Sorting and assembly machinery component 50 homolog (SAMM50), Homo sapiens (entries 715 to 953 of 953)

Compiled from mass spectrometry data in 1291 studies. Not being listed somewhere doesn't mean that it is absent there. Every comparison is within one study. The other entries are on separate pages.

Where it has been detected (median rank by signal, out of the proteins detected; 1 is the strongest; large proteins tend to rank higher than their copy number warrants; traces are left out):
- SCaBER cells: rank 2600 of 5400 (1 study)
- myoblasts: rank 2000 of 3400 (1 study)
- ABC-1 cells: rank 2000 of 3300 (1 study)
- A431/CCKBR cells: rank 2100 of 3500 (1 study)
- ChiPS4 cells: rank 2200 of 3900 (1 study)
- carotid atherosclerotic plaque: rank 2400 of 4400 (1 study)
- kidney organoids: rank 2300 of 4200 (1 study)
- BJ-5ta cells: rank 2900 of 6400 (1 study)
- HFF-1 cells (Homo sapiens with Monkeypox virus): rank 2000 of 3000 (1 study)
- nasal epithelium ALI culture: rank 2400 of 4300 (1 study)
- nasal epithelium ALI culture (Homo sapiens with Severe acute respiratory syndrome coronavirus 2): rank 2400 of 4300 (1 study)
- NBL-S cells: rank 2300 of 3900 (1 study)
- epithelial cells: rank 2000 of 2900 (1 study)
- neutrophils: rank 2600 of 5000 (1 study)
- OCI cells: rank 2000 of 2900 (1 study)
- IMR-32 cells: rank 2100 of 3200 (1 study)
- Mast97 cells: rank 3500 of 8700 (1 study)
- mitral valve: rank 2100 of 3000 (1 study)
- epidermis of skin equivalent: rank 2300 of 3700 (1 study)
- MAST109 cells: rank 3600 of 8700 (1 study)
- HaCaT cells (Homo sapiens with Human alphaherpesvirus 1): rank 2900 of 5800 (1 study)
- pleura: rank 2900 of 5500 (1 study)
- placental villi: rank 2300 of 3200 (1 study)
- nasal mucosa: rank 2700 of 4000 (1 study)
- MD55A3 cells: rank 4000 of 7700 (1 study)
- embryoid bodies: rank 3900 of 7200 (1 study)
- choroid plexus organoids: rank 3700 of 6300 (1 study)
- LM2 cells: rank 4800 of 7400 (1 study)
- Flp-In 293 cells: rank 5100 of 7700 (1 study)
- mammary xenograft tumor (Homo sapiens with Mus musculus): rank 5600 of 8100 (1 study)

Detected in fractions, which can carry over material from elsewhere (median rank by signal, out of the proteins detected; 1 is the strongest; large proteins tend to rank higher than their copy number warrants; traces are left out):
- U2OS cells, chromatin: rank 86 of 3100 (1 study)
- SHEP21N cells, membranes: rank 100 of 3200 (1 study)
- SH-SY5Y cells, mitochondria: rank 130 of 3000 (1 study)
- lung adenocarcinoma cell lines, membranes: rank 120 of 2200 (1 study)
- angular gyrus, sarkosyl-insoluble fraction: rank 230 of 7500 (1 study)
- HEK293T cells, mitochondria: rank 160 of 2800 (3 studies, 150 to 440)
- HL-60 cells, SMA-resistant membranes: rank 130 of 1400 (1 study)
- angular gyrus, Sarkosyl-soluble fraction: rank 220 of 4000 (1 study)
- foreskin fibroblasts, nucleus: rank 260 of 4500 (1 study)
- K562 cells, SMA-resistant membranes: rank 100 of 710 (1 study)
- HEK293 cells, mitochondria: rank 230 of 3100 (6 studies, 100 to 780)
- cerebral cortex, synaptoneurosomes: rank 300 of 5400 (1 study)
- skin, amyloid fibril extract: rank 180 of 1900 (1 study)
- HCT116 cells, mitochondria: rank 180 of 1900 (2 studies, 73 to 290)
- iPSC-derived cardiac fibroblast matrix, decellularized extracellular matrix: rank 330 of 5700 (1 study)
- spinal cord, synaptoneurosomes: rank 340 of 5500 (1 study)
- K562 cells, mitochondria: rank 260 of 3100 (1 study)
- skeletal muscle, mitochondria-enriched fraction: rank 160 of 1100 (1 study)
- U2OS cells, mitochondria: rank 220 of 2100 (1 study)
- kidney tubulointerstitium, cellular fraction: rank 220 of 2000 (1 study)
- HEK293 cells, polysome fractions 9-10: rank 260 of 2900 (1 study)
- retina, RIPA buffer extract: rank 330 of 4600 (1 study)
- glioblastoma cells, mitochondria-associated membranes: rank 470 of 7500 (1 study)
- lung, insoluble fraction: rank 210 of 1400 (1 study)
- C91/PL cells, virions (Homo sapiens with Human T-lymphotropic virus 1): rank 260 of 2100 (1 study)
- substantia nigra, synaptosomes: rank 190 of 1100 (1 study)
- retinal pigment epithelium, mitochondria-enriched fraction: rank 400 of 4100 (1 study)
- SK-N-AS cells, plasma membrane: rank 410 of 4400 (1 study)
- PC-3 cells, membranes: rank 460 of 4600 (1 study)
- IMR-90 cells, insoluble fraction: rank 590 of 7300 (1 study)
- induced pluripotent stem cells, mitochondria-enriched membranes: rank 400 of 3300 (1 study)
- NCI-H358 tumoroids, extracellular matrix extract: rank 360 of 2500 (1 study)
- glomerulus, cellular fraction: rank 350 of 2300 (1 study)
- SK-N-BE(2)-C cells, plasma membrane: rank 530 of 4900 (1 study)
- metastatic melanoma tissue, extracellular vesicles: rank 590 of 6000 (1 study)
- fibroblasts, organelles: rank 640 of 6700 (1 study)
- K562 cells, mitochondria insoluble fraction: rank 410 of 2700 (1 study)
- lung fibroblasts, extracellular matrix: rank 240 of 850 (1 study)
- HAP1 cells, mitochondria: rank 450 of 2700 (1 study)
- HEK293F cells, microsomes: rank 510 of 3500 (1 study)
- Caco-2 cells, membranes: rank 440 of 2600 (1 study)
- engineered vascular tissue, ECM-enriched extract (guanidine): rank 760 of 7800 (1 study)
- fibroblasts, organelles (Homo sapiens with Murine respirovirus): rank 710 of 6700 (1 study)
- RPE1 cells, chromatin: rank 590 of 4600 (1 study)
- retina, lysis buffer extract: rank 580 of 4400 (1 study)
- MOLM-13 cells, mitochondria: rank 410 of 2100 (1 study)
- substantia nigra pars compacta, neuromelanin granules: rank 310 of 1200 (1 study)
- urine, extracellular vesicles: rank 420 of 2200 (4 studies, 250 to 720)
- HEK293F cells, nucleus: rank 650 of 5100 (1 study)
- NCCIT cells, membranes: rank 530 of 3400 (1 study)
- P493-6 cells, membranes: rank 480 of 2700 (1 study)
- neuroblastoma xenograft, plasma membrane: rank 600 of 4300 (1 study)
- HEK293T cells, microsomes: rank 740 of 6400 (1 study)
- K562 cells, NP-40-soluble fraction: rank 710 of 5400 (1 study)
- BLaER1 cells, chromatin: rank 680 of 4800 (1 study)
- LAPC-4 cells, extracellular vesicles: rank 730 of 5600 (1 study)
- HEK293 cells, exported nanoparticle-condensate complexes: rank 490 of 2500 (1 study)
- hippocampus, RIPA buffer extract: rank 630 of 4200 (1 study)
- brain white matter, myelin: rank 670 of 4600 (1 study)
- RPMI 8226 cells, cell surface: rank 540 of 2900 (2 studies, 470 to 610)
- HCT116 cells, membranes: rank 490 of 2400 (1 study)
- MM.1S cells, cell surface: rank 540 of 2900 (1 study)
- IMR-5 cells, plasma membrane: rank 700 of 4500 (1 study)
- cerebral cortex, microvessels: rank 810 of 6100 (1 study)
- U2OS cells, mitochondrial membranes: rank 630 of 3600 (1 study)
- A549 cells, late endosomes (Homo sapiens with Influenza A virus): rank 890 of 7200 (1 study)
- MDA-MB-231 cells, nucleus: rank 720 of 4600 (1 study)
- Huh7 cells, nucleus: rank 700 of 4200 (1 study)
- iPSC-derived cortical neurons, insoluble fraction: rank 610 of 3200 (1 study)
- SH-SY5Y cells, extracellular neuromelanin-like granules: rank 480 of 1900 (1 study)
- HEK293 cells, chromatin: rank 750 of 4500 (1 study)
- SH-SY5Y cells, plasma membrane: rank 760 of 4600 (1 study)
- fibroblasts, mitochondria: rank 550 of 2300 (1 study)
- AMO-1 cells, cell surface: rank 660 of 3300 (2 studies, 530 to 780)
- Kelly cells, plasma membrane: rank 670 of 3400 (1 study)
- adipocytes, mitochondria: rank 520 of 2000 (1 study)
- engineered vascular tissue, soluble extract: rank 1100 of 8100 (1 study)
- kidney organoids, extracellular matrix: rank 710 of 3500 (1 study)
- BV-173 cells, cell surface: rank 630 of 2500 (1 study)
- rhabdomyosarcoma cells, membranes: rank 850 of 4500 (1 study)
- KE-37 cells, centrosomes: rank 710 of 3000 (1 study)
- U2OS cells, mitochondria-enriched membranes: rank 810 of 3900 (1 study)
- SK-BR-3 cells, membranes: rank 650 of 2500 (1 study)
- HEK293 cells, soluble fraction: rank 860 of 4200 (1 study)
- HCT116 cells, nucleus: rank 790 of 3500 (3 studies, 770 to 940)
- K562 cells, lysosomes: rank 810 of 3700 (1 study)
- SUP-B15 cells, cell surface: rank 670 of 2300 (1 study)
- fetal cortex cerebroids, soluble ECM fraction: rank 740 of 2800 (1 study)
- PNT2 cells, membranes: rank 800 of 3000 (1 study)
- fibroblasts, nucleus: rank 1200 of 6600 (1 study)
- liver, low-speed pellet: rank 900 of 3600 (1 study)
- HEK293 cells, Sarkosyl-soluble fraction: rank 880 of 3300 (1 study)
- L363 cells, cell surface: rank 840 of 3000 (1 study)
- kidney organoids, cellular fraction: rank 1000 of 4100 (1 study)
- pancreatic cancer cell lines, nucleus: rank 830 of 2800 (1 study)
- fibroblasts, nucleus (Homo sapiens with Murine respirovirus): rank 1300 of 6600 (1 study)
- SU-DHL-5 cells, chromatin: rank 940 of 3400 (1 study)
- NB-EBC1 cells, plasma membrane: rank 1200 of 5000 (1 study)
- liver, microsomes: rank 1000 of 3800 (1 study)
- LNCaP cells, extracellular vesicles: rank 1000 of 3800 (1 study)
- NGP cells, plasma membrane: rank 1300 of 5500 (1 study)
- NLF cells, plasma membrane: rank 1200 of 4300 (1 study)

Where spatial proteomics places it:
- mitochondrion: U2OS cells, NCI-H1568 cells, NCI-H1975 cells, NCI-H2009 cells, NCI-H727 cells, Flp-In 293 cells, MRC-5 cells, fibroblasts, HEK293 cells, THP-1 cells, iNeurons, iPSC-CMs, CFBE41o- cells, A549 cells

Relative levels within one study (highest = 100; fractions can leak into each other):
- HCC2157 cells 100, MDA-MB-231 cells 64, MDA-MB-453 cells 60, MDA-MB-468 cells 56, down to HCC1599 cells 38
- cortical neurons 100, induced pluripotent stem cells 42, neural progenitor cells 28
- RKO cells 100, induced pluripotent stem cells 84, HT-29 cells 56
- BV-173 cells cell surface 100, SUP-B15 cells cell surface 85, TOM-1 cells cell surface 71, EBV B lymphoblastoid cells cell surface 58, down to KOPN-8 cells cell surface 19
- HL-60 cells 100, SKM-1 cells 57, ME-1 cells 53, Kasumi-1 cells 52, down to KG-1a cells 22
- SU.86.86 cells 100, KYSE-270 cells 80, TT cells 66, COR-L24 cells 38
- fractions of trophectoderm stem cells: nanovesicles 100, whole 29
- PLC/PRF/5 cells 100, HepG2 cells 86, HuH-6 cells 75, HuH-1 cells 75, down to Huh7 cells 43
- AsPC-1 cells 100, HPAC cells 87, Panc 10.05 cells 70, MIA PaCa-2 cells 48, down to SW1990 cells 37
- PLC/PRF/5 cells 100, HepG2 cells 86, HuH-1 cells 75, Huh-6 cells 75, down to PH5CM-LTb1 cells 41
- fractions of HEK293T cells: microsomes 100, whole 50, REEP5-positive ER membrane vesicles 36
- fractions of MDA-MB-231 cells: motile vesicles 100, large extracellular vesicles 64, blebbisomes 64, small extracellular vesicles 1

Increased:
- human ASC/TERT1 adipose-derived mesenchymal stem cells carrying an empty vector; osteogenic induction for 14 days vs growth medium (day 0), mock control cells: 1.6-fold (n=3)
- human bone marrow-derived mesenchymal stromal cells expanded in culture; adipogenic differentiation (14 days) vs undifferentiated: 2.3-fold (n=5)
- cortical neurons differentiated from human induced pluripotent stem cells vs neural progenitor cells differentiated from human induced pluripotent stem cells; neurons vs neural progenitor cells: 2.4-fold (n=6)
- 10-week cortical organoids differentiated from human induced pluripotent stem cells vs human induced pluripotent stem cells (UCLiOO017-A-1 line); cortical organoids (IDMA medium) vs undifferentiated iPSCs: 2.2-fold (n=3)
- 10-week cortical organoids differentiated from human induced pluripotent stem cells vs human induced pluripotent stem cells (UCLiOO017-A-1 line); cortical organoids (BrainPhys medium) vs undifferentiated iPSCs: 2.8-fold (n=3)
- human neocortex-derived neuroepithelial stem cell cultures; 30 days of differentiation vs undifferentiated stem cells: 2.4-fold (n=3)
- human neocortex-derived neuroepithelial stem cell cultures; 60 days of differentiation vs undifferentiated stem cells: 3.7-fold (n=3)
- human neocortex-derived neuroepithelial stem cell cultures; 90 days of differentiation vs undifferentiated stem cells: 4.5-fold (n=3)
- human neocortex-derived neuroepithelial stem cell cultures; 120 days of differentiation vs undifferentiated stem cells: 2.2-fold (n=2)
- adipocytes differentiated in culture from stromal vascular fraction cells of human subcutaneous adipose tissue; rosiglitazone vs solvent control: 2.4-fold (n=7)
- human GSC456 glioblastoma stem cells; YRDC knockdown vs control knockdown, both in high threonine medium: 1.3-fold (n=4)
- human HCC827 lung adenocarcinoma cells; gefitinib-resistant HCC827/GR vs parental HCC827: 1.5-fold (n=3)
- human HEK293 cells; MVO26630 (AEP inhibitor, 24 h) vs untreated: 1.5-fold (n=3)
- human HEK293 wild-type cells; hypoxia (1% O2, 1 week) vs normoxia (21% O2): 1.6-fold (n=3)
- human Huh7 hepatoma cells; MERS-CoV infection (24 h) vs mock: 1.4-fold (n=3)
- H9 human embryonic stem cells differentiating into induced neurons by NGN2 induction; day 1 vs day 0 of neuronal differentiation: 1.3-fold (n=2)
- H9 human embryonic stem cells differentiating into induced neurons by NGN2 induction; day 2 vs day 0 of neuronal differentiation: 1.4-fold (n=2)
- H9 human embryonic stem cells differentiating into induced neurons by NGN2 induction; day 4 vs day 0 of neuronal differentiation: 1.4-fold (n=2)
- H9 human embryonic stem cells differentiating into induced neurons by NGN2 induction; day 6 vs day 0 of neuronal differentiation: 1.4-fold (n=2); this study has 4 more such comparisons
- human iPSC-derived NGN2-induced glial-free excitatory neurons (igNeurons) differentiated from iPSCs; day 40 neurons vs undifferentiated iPSCs: 2.7-fold (n=3)
- human iPSC-derived cells carrying doxycycline-inducible NGN2, cultured feeder-free; day 14 of neuronal induction vs undifferentiated iPSCs: 1.5-fold (n=3)
- human iPSC-derived cardiomyocytes; day 60 vs day 5 of maturation, wild type: 3.5-fold (n=3)
- human iPSC-derived cardiomyocytes; day 60 vs day 5 of maturation, cTnC D65A mutant: 2.5-fold (n=3)
- human KOLF2.1J iPSCs differentiated into neurons in culture; day 7 of neuronal differentiation vs undifferentiated iPSCs: 2.2-fold (n=5)
- human KOLF2.1J iPSCs differentiated into neurons in culture; day 10 of neuronal differentiation vs undifferentiated iPSCs: 1.8-fold (n=5)
- human KOLF2.1J iPSCs differentiated into neurons in culture; day 14 of neuronal differentiation vs undifferentiated iPSCs: 2.2-fold (n=5)
- human KOLF2.1J iPSCs differentiated into neurons in culture; day 21 of neuronal differentiation vs undifferentiated iPSCs: 2.3-fold (n=5)
- human KOLF2.1J iPSCs differentiated into neurons in culture; day 28 of neuronal differentiation vs undifferentiated iPSCs: 1.9-fold (n=5)
- human NGN3-inducible iPSC-derived neurons (NGN3m line) differentiated in culture; day 5 vs day 0 of doxycycline-induced NGN3 differentiation: 1.6-fold (n=3)
- human NGN3-inducible iPSC-derived neurons (NGN3m line) differentiated in culture; day 5 vs day 3 of doxycycline-induced NGN3 differentiation: 1.7-fold (n=3)
- human Ff-I01 iPSCs differentiated into hepatocyte-like cells in 2D culture; day 7 of differentiation vs day 0 iPSCs: 1.5-fold (n=3)
- human Ff-I01 iPSCs differentiated into hepatocyte-like cells in 2D culture; day 11 of differentiation vs day 0 iPSCs: 1.3-fold (n=3)
- human Ff-I01 iPSCs differentiated into hepatocyte-like cells in 2D culture; day 17 of differentiation vs day 0 iPSCs: 1.6-fold (n=2)
- formalin-fixed paraffin-embedded kidney transplant biopsies from patients; polyomavirus BK nephropathy vs stable graft function control: quantified only in BK nephropathy (n=5, technical repeats)
- immortalized human KM155C25 skeletal muscle satellite cells; differentiation day 1 (24 h) vs proliferating myoblasts (day -1): 1.3-fold (n=3)
- immortalized human KM155C25 skeletal muscle satellite cells; differentiation day 2 (48 h) vs proliferating myoblasts (day -1): 1.3-fold (n=3)
- immortalized human KM155C25 skeletal muscle satellite cells; differentiation day 3 (72 h) vs proliferating myoblasts (day -1): 1.4-fold (n=3)
- immortalized human KM155C25 skeletal muscle satellite cells; differentiation day 4 (96 h) vs proliferating myoblasts (day -1): 1.5-fold (n=3)
- fresh-frozen tumour tissue from patients with liver or bile duct cancers; hepatocellular carcinoma vs intrahepatic cholangiocarcinoma on normal liver: 1.8-fold (n=6)
- human LNCaP cells; compound T (48 h) vs DMSO: 2.2-fold (n=3)
- human MDA-MB-231 breast cancer cells; palbociclib (7 days) vs DMSO, in serum-containing medium: 1.3-fold (n=2)
- human MDA-MB-231 breast cancer cells; palbociclib (7 days) vs DMSO, serum-free medium for the last 24 h: 1.3-fold (n=3)
- human PANC-1 pancreatic cancer cells; RMC-7977 (168 h) vs DMSO: 2.3-fold (n=3)
- human ReNcell neural stem cells differentiated into neurons; day 18 vs day 0 of neuronal induction, 2D culture: 1.5-fold (n=2)
- human ReNcell neural stem cells differentiated into neurons; day 8 vs day 0 of neuronal induction, 3D culture: 1.5-fold (n=2)
- human ReNcell neural stem cells differentiated into neurons; day 18 vs day 0 of neuronal induction, 3D culture: 1.8-fold (n=2)
- human SH-SY5Y neuroblastoma cells; retinoic acid in 10% FBS for 6 days vs undifferentiated: 2.3-fold (n=3)
- human SH-SY5Y neuroblastoma cells; differentiation for 10 days vs undifferentiated, wild type: 1.6-fold (n=3)
- human SW620 colorectal cancer cells; oxaliplatin vs untreated, both with OGT knockdown: 1.8-fold (n=3)
- human THP-1 cells; Semliki Forest virus infection vs mock: 1.7-fold (n=4)
- PMA-differentiated human THP-1 macrophages; MVA infection (12 h) vs mock-infected (12 h): 1.5-fold (n=2)
- PMA-differentiated human THP-1 macrophages; MVA infection with cytosine arabinoside (12 h) vs mock-infected (12 h): 1.5-fold (n=2)
- PMA-differentiated human THP-1 macrophages vs human THP-1 cells; PMA-differentiated M0 macrophages vs undifferentiated THP-1 monocytes: 2.5-fold (n=3)
- human U937 promonocytic cells; DON vs untreated: 1.5-fold (n=3)
- human U937 promonocytic cells; DON plus prostratin vs untreated: 1.5-fold (n=3)

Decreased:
- ascending colon biopsies from pediatric patients; ulcerative colitis affected area vs control: 2.9-fold (n=30)
- primary B cells isolated from human peripheral blood and cultured; EBV infection (2 days) vs uninfected: 1.3-fold (n=3)
- primary B cells isolated from human peripheral blood and cultured; EBV infection (7 days) vs uninfected: 1.4-fold (n=3)
- chromatin fraction of human BLaER1 cells; 24 h after induction vs uninduced, both DMSO vehicle: 1.7-fold (n=3)
- human BT-549 breast cancer cells vs human MCF-10A breast epithelial cells; BT-549 triple-negative breast cancer cells vs non-tumorigenic MCF-10A cells: 5.5-fold (n=9)
- microdissected parenchymal regions of pancreas from pancreatic ductal adenocarcinoma patients; neoplastic parenchyma vs histologically healthy acinar parenchyma: 1.7-fold (n=9)
- urea-soluble insoluble fraction of human HEK293 cells transfected with huntingtin exon 1 constructs; Httex1 72Q vs Httex1 16Q: 1.8-fold (n=3)
- human HT-29 colorectal adenocarcinoma cells; 25 µM mitragynine (24 h) vs DMSO vehicle: 2.1-fold (n=5)
- human HT-29 colorectal adenocarcinoma cells; 50 µM mitragynine (24 h) vs DMSO vehicle: 1.8-fold (n=5)
- human K029A melanoma cells; chronic BRAF-inhibitor resistant vs parental, both DMSO-treated: 1.7-fold (n=3)
- lysosomes isolated by Lyso-IP from human K562 CRISPRi cells (total lysosomal extract); MYLIP knockdown vs non-targeting control: 1.4-fold (n=3)
- membrane proteins from human lung adenocarcinoma cell lines; CL1-5 cell line vs CL1-0 cell line: 1.9-fold (n=3)
- human MCF-7 breast cancer cells FACS-sorted from 3D spheroids; co-culture with neural progenitor cells vs spheroids alone: 1.7-fold (n=4)
- human MCF-7 breast cancer cells; 3T3-L1A-derived extracellular vesicles (2 µg/ml, 48 h) vs untreated: 2-fold (n=9)
- human MDA-MB-231 breast cancer cells; NEDD4 siRNA knockdown vs control siRNA: 1.5-fold (n=3)
- human MDA-MB-231 breast cancer cells vs human MCF-10A breast epithelial cells; MDA-MB-231 triple-negative breast cancer cells vs non-tumorigenic MCF-10A cells: 6.7-fold (n=9)
- human induced pluripotent stem cell-derived retinal pigment epithelium monolayers; 48 h after enzymatic dissociation vs undissociated monolayer: 1.3-fold (n=3)
- sonicate fluid from arthroplasty components removed at revision surgery from people; periprosthetic joint infection vs non-infectious arthroplasty failure: 2.6-fold (n=24)

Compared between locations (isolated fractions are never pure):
- Homo sapiens A549 cells; late vs early endosomes, infected without amphotericin B: 4-fold higher (n=3)
- extracellular vesicles isolated by density gradient from postmortem brain tissue of individuals with Alzheimer's disease; density fraction 4 (endo-lysosomal-enriched EVs) vs fraction 1 (plasma membrane-enriched EVs): 2.4-fold higher (n=8)
- extracellular vesicles isolated by density gradient from postmortem brain tissue of individuals with Alzheimer's disease; density fraction 7 (mitochondria-enriched EVs) vs fraction 4 (endo-lysosomal-enriched EVs): 9.5-fold higher (n=8)
- extracellular vesicles isolated by density gradient from postmortem brain tissue of individuals with Alzheimer's disease; density fraction 8 vs fraction 1: 18-fold higher (n=5)
- Homo sapiens CD4+ T cells; membrane/organelle fraction vs cytosol, resting cells: 4.4-fold higher (n=3)
- Homo sapiens cultured cells; nucleus vs cytoplasm in mock-infected cells: 5.4-fold higher (n=4)
- Homo sapiens foreskin fibroblasts; nuclear vs cytoplasmic fraction, mock-infected: 49-fold higher (n=3)
- Homo sapiens; HCT116 vs HCT15 cells, both with BSA vehicle: 1.7-fold higher (n=6)
- Homo sapiens HEK293F cells; nuclear fraction vs cytoplasmic fraction: quantified only in nucleus input (n=4)
- human HEK293T cells expressing cleavable epitope-tagged REEP5; microsomes vs cell lysate: 1.9-fold higher (n=3)
- Homo sapiens; HepG2 cells vs PH5CH hepatocytes: 1.6-fold higher (n=3)
- Homo sapiens; HT-29 cells vs iPSCs: 1.4-fold lower (n=3)
- Homo sapiens iPSC-derived cortical neurons; neurites vs somata, wild-type ZNF804A: 1.7-fold lower (n=5)
- extracellular vesicles from conditioned medium of human Jurkat cells; 100,000 g pellet vs 10,000 g pellet: 5.9-fold lower (n=3)
- Homo sapiens; liver sinusoidal endothelial cells vs hepatocytes: 2.4-fold lower (n=3)
- extracellular vesicles from human MDA-MB-231 breast cancer cells; MoVes vs small EVs: 110-fold higher (n=3)
- Homo sapiens; stroma vs tumor epithelium: 3.2-fold lower (n=15)
- Homo sapiens; PC3 vs 22RV1 cells, both vehicle controls in full medium: 2.7-fold higher (n=2)
- Homo sapiens trophectoderm stem cells; extruded nanovesicles vs whole cell lysate: 2.9-fold higher (n=5)
- laser-microdissected formalin-fixed post-mortem human brain tissue; white matter vs cortex in control brain: 1.9-fold lower (n=3)

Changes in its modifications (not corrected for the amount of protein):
- S243 phosphorylation (Q9Y512): human Jurkat T cells; activation for 6 h vs unstimulated: 2.2-fold lower (n=3)